## Bos taurus CLPTM1 (Putative lipid scramblase CLPTM1)

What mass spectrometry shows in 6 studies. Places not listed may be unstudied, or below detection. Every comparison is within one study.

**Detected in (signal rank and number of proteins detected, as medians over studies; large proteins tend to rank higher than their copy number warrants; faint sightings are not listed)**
* granulosa cells  no. 660 of 4100 (1 study)
* kidney  no. 2000 of 5200 (1 study)
* corpus luteum  no. 1200 of 1700 (1 study)
* cumulus cells  no. 1400 of 2100 (1 study)
* blastocyst  no. 1500 of 2300 (1 study)
* myoblasts  no. 2400 of 4800 (1 study)

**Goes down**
* estrous cycle day 8-12 vs day 5-7 — corpus luteum of German Fleckvieh dairy cows — 2x (n=8)